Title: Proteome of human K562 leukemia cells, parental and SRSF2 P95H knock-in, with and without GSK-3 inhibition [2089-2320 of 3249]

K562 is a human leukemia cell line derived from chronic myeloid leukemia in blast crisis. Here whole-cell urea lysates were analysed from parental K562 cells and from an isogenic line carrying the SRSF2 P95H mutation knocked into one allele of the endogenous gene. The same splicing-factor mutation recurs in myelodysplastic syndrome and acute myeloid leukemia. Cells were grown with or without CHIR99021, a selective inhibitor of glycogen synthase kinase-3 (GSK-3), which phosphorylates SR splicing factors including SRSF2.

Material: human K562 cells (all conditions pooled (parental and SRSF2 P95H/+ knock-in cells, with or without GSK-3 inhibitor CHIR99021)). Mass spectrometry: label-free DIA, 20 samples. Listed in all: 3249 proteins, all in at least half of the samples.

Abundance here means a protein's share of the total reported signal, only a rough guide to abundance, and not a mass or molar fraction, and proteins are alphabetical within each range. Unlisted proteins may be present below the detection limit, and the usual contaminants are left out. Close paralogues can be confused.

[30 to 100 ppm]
Symbol	Protein name
AAGAB	Alpha- and gamma-adaptin-binding protein p34
AAR2	Protein AAR2 homolog
AATF	Protein AATF
AFG2A	ATPase family gene 2 protein homolog A
AGO2	Protein argonaute-2
AK3	GTP:AMP phosphotransferase AK3, mitochondrial
AKR1A1	Aldo-keto reductase family 1 member A1
AKR7A2	Aflatoxin B1 aldehyde reductase member 2
ALDH16A1	Aldehyde dehydrogenase family 16 member A1
ALDH5A1	Succinate-semialdehyde dehydrogenase, mitochondrial
ALG3	Dol-P-Man:Man(5)GlcNAc(2)-PP-Dol alpha-1,3-mannosyltransferase
ANAPC4	Anaphase-promoting complex subunit 4
ANXA4	Annexin A4
APOE	Apolipoprotein E
ARID1A	AT-rich interactive domain-containing protein 1A
ARMC6	Armadillo repeat-containing protein 6
ARMT1	Damage-control phosphatase ARMT1
ATP13A1	Endoplasmic reticulum transmembrane helix translocase
ATP6V1E1	V-type proton ATPase subunit E 1
ATP6V1G1	V-type proton ATPase subunit G 1
BAIAP2	BAR/IMD domain-containing adapter protein 2
BCR	Breakpoint cluster region protein
BIRC6	Dual E2 ubiquitin-conjugating enzyme/E3 ubiquitin-protein ligase BIRC6
BUD31	Protein BUD31 homolog
C11orf68	UPF0696 protein C11orf68
CBFA2T3	Protein CBFA2T3
CDC23	Cell division cycle protein 23 homolog
CDK7	Cyclin-dependent kinase 7
CDKAL1	Threonylcarbamoyladenosine tRNA methylthiotransferase
CHAF1B	Chromatin assembly factor 1 subunit B
CHD1	Chromodomain-helicase-DNA-binding protein 1
CHD9/CHD7	Chromodomain-helicase-DNA-binding protein 9
CHP1	Calcineurin B homologous protein 1
CLCC1	Chloride channel CLIC-like protein 1
CMAS	N-acylneuraminate cytidylyltransferase
CNOT9	CCR4-NOT transcription complex subunit 9
COA6	Cytochrome c oxidase assembly factor 6 homolog
COTL1	Coactosin-like protein
COX4I1	Cytochrome c oxidase subunit 4 isoform 1, mitochondrial
CPSF2	Cleavage and polyadenylation specificity factor subunit 2
CREG1	Protein CREG1
CSNK1D	Casein kinase I isoform delta
CSNK2B	Casein kinase II subunit beta
CTNNA1	Catenin alpha-1
CTU2	Cytoplasmic tRNA 2-thiolation protein 2
CUL5	Cullin-5
DAXX	Death domain-associated protein 6
DCTN1	Dynactin subunit 1
DCTN6	Dynactin subunit 6
DDRGK1	DDRGK domain-containing protein 1
DHX36	ATP-dependent DNA/RNA helicase DHX36
DHX37	Probable ATP-dependent RNA helicase DHX37
DNAJB6	DnaJ homolog subfamily B member 6
DPF2	Zinc finger protein ubi-d4
EIF2D	Eukaryotic translation initiation factor 2D
ELOC	Elongin-C
EMC2	ER membrane protein complex subunit 2
EPHX1	Epoxide hydrolase 1
ERLIN1/ERLIN2	Erlin-1
ERO1A	ERO1-like protein alpha
ESYT2	Extended synaptotagmin-2
EXOC2	Exocyst complex component 2
FANCI	Fanconi anemia group I protein
FDX1	Adrenodoxin, mitochondrial
FNBP4	Formin-binding protein 4
FNTA	Protein farnesyltransferase/geranylgeranyltransferase type-1 subunit alpha
GATA1	Erythroid transcription factor
GEMIN4	Gem-associated protein 4
GGH	Gamma-glutamyl hydrolase
GLMN	Glomulin
GNAI2/GNAI3	Guanine nucleotide-binding protein G(i) subunit alpha-2
GNAS	Guanine nucleotide-binding protein G(s) subunit alpha isoforms short
GNS	N-acetylglucosamine-6-sulfatase
GOPC	Golgi-associated PDZ and coiled-coil motif-containing protein
GORASP2	Golgi reassembly-stacking protein 2
GRAP2	GRB2-related adapter protein 2
GRK2	Beta-adrenergic receptor kinase 1
GTF3C1	General transcription factor 3C polypeptide 1
GTF3C4	General transcription factor 3C polypeptide 4
GTF3C5	General transcription factor 3C polypeptide 5
HDHD2	Haloacid dehalogenase-like hydrolase domain-containing protein 2
HEBP2	Heme-binding protein 2
HEXIM1	Protein HEXIM1
IPO8	Importin-8
KIAA1143	Uncharacterized protein KIAA1143
KIF16B	Kinesin-like protein KIF16B
KYNU	Kynureninase
LACTB2	Endoribonuclease LACTB2
LIG3	DNA ligase 3
MAP1A	Microtubule-associated protein 1A
MAP2K2/MAP2K1	Dual specificity mitogen-activated protein kinase kinase 2
MAPK14	Mitogen-activated protein kinase 14
MDC1	Mediator of DNA damage checkpoint protein 1
MEPCE	7SK snRNA methylphosphate capping enzyme
MIEN1	Migration and invasion enhancer 1
MINPP1	Multiple inositol polyphosphate phosphatase 1
MKRN2	E3 ubiquitin-protein ligase makorin-2
MOB4	MOB-like protein phocein
MON2	Protein MON2 homolog
MPHOSPH10	U3 small nucleolar ribonucleoprotein protein MPP10
MPV17L2	Mpv17-like protein 2
MRPL15	Large ribosomal subunit protein uL15m
MRPL39	Large ribosomal subunit protein mL39
MRPL41	Large ribosomal subunit protein mL41
MRPS17	Small ribosomal subunit protein uS17m
MTOR	Serine/threonine-protein kinase mTOR
MTX2	Metaxin-2
NACC1	Nucleus accumbens-associated protein 1
NBAS	NBAS subunit of NRZ tethering complex
NBN	Nibrin
NDRG3	Protein NDRG3
NDUFB1	NADH dehydrogenase [ubiquinone] 1 beta subcomplex subunit 1
NGLY1	Peptide-N(4)-(N-acetyl-beta-glucosaminyl)asparagine amidase
NMNAT1	Nicotinamide/nicotinic acid mononucleotide adenylyltransferase 1
NOP14	Nucleolar protein 14
NOP53	Ribosome biogenesis protein NOP53
NOP9	Nucleolar protein 9
NPC1	NPC intracellular cholesterol transporter 1
NR3C1	Glucocorticoid receptor
NRBP1	Nuclear receptor-binding protein
NSUN5	28S rRNA (cytosine-C(5))-methyltransferase
NT5C	5'(3')-deoxyribonucleotidase, cytosolic type
NT5C2	Cytosolic purine 5'-nucleotidase
NUBP2	Cytosolic Fe-S cluster assembly factor NUBP2
NUCB2	Nucleobindin-2
NUDT19	Acyl-coenzyme A diphosphatase NUDT19
NUSAP1	Nucleolar and spindle-associated protein 1
NVL	Nuclear valosin-containing protein-like
OGT	UDP-N-acetylglucosamine--peptide N-acetylglucosaminyltransferase 110 kDa subunit
OSGEP	tRNA N6-adenosine threonylcarbamoyltransferase
P3H1	Prolyl 3-hydroxylase 1
PAPOLA	Poly(A) polymerase alpha
PCK2	Phosphoenolpyruvate carboxykinase [GTP], mitochondrial
PDCD2	Programmed cell death protein 2
PDCD2L	Programmed cell death protein 2-like
PHF6	PHD finger protein 6
PIGK	GPI-anchor transamidase
PIP4K2A	Phosphatidylinositol 5-phosphate 4-kinase type-2 alpha
PLCB3	1-phosphatidylinositol 4,5-bisphosphate phosphodiesterase beta-3
PLOD1	Procollagen-lysine,2-oxoglutarate 5-dioxygenase 1
PML	Protein PML
POLE	DNA polymerase epsilon catalytic subunit A
POLR2H	DNA-directed RNA polymerases I, II, and III subunit RPABC3
POLR3D	DNA-directed RNA polymerase III subunit RPC4
PPIP5K2	Inositol hexakisphosphate and diphosphoinositol-pentakisphosphate kinase 2
PPP1R10	Serine/threonine-protein phosphatase 1 regulatory subunit 10
PPP1R8	Nuclear inhibitor of protein phosphatase 1
PPP2R1B	Serine/threonine-protein phosphatase 2A 65 kDa regulatory subunit A beta isoform
PPP2R5D	Serine/threonine-protein phosphatase 2A 56 kDa regulatory subunit delta isoform
PPP3CB/PPP3CA	Serine/threonine-protein phosphatase 2B catalytic subunit beta isoform
PPP5C	Serine/threonine-protein phosphatase 5
PPT1	Palmitoyl-protein thioesterase 1
PRKACA	cAMP-dependent protein kinase catalytic subunit alpha
PRKCI	Protein kinase C iota type
PRPS2	Ribose-phosphate pyrophosphokinase 2
PSME3IP1	PSME3-interacting protein
PURA	Transcriptional activator protein Pur-alpha
PUS7L	Pseudouridylate synthase PUS7L
QDPR	Dihydropteridine reductase
RAB13	Ras-related protein Rab-13
RAB31	Ras-related protein Rab-31
RAB32	Ras-related protein Rab-32
RAB3GAP1	Rab3 GTPase-activating protein catalytic subunit
RAB8A	Ras-related protein Rab-8A
RAD18	E3 ubiquitin-protein ligase RAD18
RAE1	mRNA export factor RAE1
RBBP5	Retinoblastoma-binding protein 5
RDH14	Retinol dehydrogenase 14
RELA	Transcription factor p65
RMDN3	Regulator of microtubule dynamics protein 3
RNF114	E3 ubiquitin-protein ligase RNF114
RNF2	E3 ubiquitin-protein ligase RING2
RPAP3	RNA polymerase II-associated protein 3
RPP40	Ribonuclease P protein subunit p40
RRBP1	Ribosome-binding protein 1
SCFD1	Sec1 family domain-containing protein 1
SDAD1	Protein SDA1 homolog
SEC24A	Protein transport protein Sec24A
SEC61B	Protein transport protein Sec61 subunit beta
SEH1L	Nucleoporin SEH1
SEPTIN11	Septin-11
SLC4A1AP	Kanadaptin
SLC7A5	Large neutral amino acids transporter small subunit 1
SLK	STE20-like serine/threonine-protein kinase
SMC3	Structural maintenance of chromosomes protein 3
SMG9	Nonsense-mediated mRNA decay factor SMG9
SMNDC1	Survival of motor neuron-related-splicing factor 30
SPAG5	Sperm-associated antigen 5
SPTA1	Spectrin alpha chain, erythrocytic 1
SPTB	Spectrin beta chain, erythrocytic
SPTLC1	Serine palmitoyltransferase 1
SQSTM1	Sequestosome-1
SSR3	Translocon-associated protein subunit gamma
STING1	Stimulator of interferon genes protein
STRIP1	Striatin-interacting protein 1
SUCLA2	Succinate--CoA ligase [ADP-forming] subunit beta, mitochondrial
SUPT4H1	Transcription elongation factor SPT4
SUZ12	Polycomb protein SUZ12
TAMM41	Phosphatidate cytidylyltransferase, mitochondrial
TAOK3	Serine/threonine-protein kinase TAO3
TBCD	Tubulin-specific chaperone D
TBCE	Tubulin-specific chaperone E
TFCP2	Alpha-globin transcription factor CP2
THOC3	THO complex subunit 3
THYN1	Thymocyte nuclear protein 1
TIMELESS	Protein timeless homolog
TIMM23	Mitochondrial import inner membrane translocase subunit Tim23
TIMM8B	Mitochondrial import inner membrane translocase subunit Tim8 B
TMEM263	Transmembrane protein 263
TOE1	Target of EGR1 protein 1
TOMM34	Mitochondrial import receptor subunit TOM34
TRAFD1	TRAF-type zinc finger domain-containing protein 1
TRIP12	E3 ubiquitin-protein ligase TRIP12
TRMT1	tRNA (guanine(26)-N(2))-dimethyltransferase
TTI1	TELO2-interacting protein 1 homolog
UBA3	NEDD8-activating enzyme E1 catalytic subunit
UBE4A	Ubiquitin conjugation factor E4 A
UBQLN4	Ubiquilin-4
UCHL3	Ubiquitin carboxyl-terminal hydrolase isozyme L3
URB1	Nucleolar pre-ribosomal-associated protein 1
USP24	Ubiquitin carboxyl-terminal hydrolase 24
USP48	Ubiquitin carboxyl-terminal hydrolase 48
UTP3	Something about silencing protein 10
UTP6	U3 small nucleolar RNA-associated protein 6 homolog
VAMP2/VAMP3	Vesicle-associated membrane protein 2
VPS25	Vacuolar protein-sorting-associated protein 25
WTAP	Pre-mRNA-splicing regulator WTAP
YY1	Transcriptional repressor protein YY1
ZC3H14	Zinc finger CCCH domain-containing protein 14
ZNF428	Zinc finger protein 428
ZNF638	Zinc finger protein 638
ZW10	Centromere/kinetochore protein zw10 homolog